Title: Metal response element binding transcription factor 2 (MTF2) in Gallus gallus

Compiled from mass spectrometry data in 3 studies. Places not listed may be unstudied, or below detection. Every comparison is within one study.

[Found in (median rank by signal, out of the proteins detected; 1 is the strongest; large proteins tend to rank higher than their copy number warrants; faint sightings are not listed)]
- bursa of Fabricius (Gallus gallus with Reticuloendotheliosis virus)  rank 2700 of 5600 (1 study)
- DT40 cells  rank 3000 of 6100 (1 study)

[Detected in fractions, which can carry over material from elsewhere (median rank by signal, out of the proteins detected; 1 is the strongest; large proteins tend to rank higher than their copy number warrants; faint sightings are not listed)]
- DT40 cells, chromatin  rank 1200 of 4200 (1 study)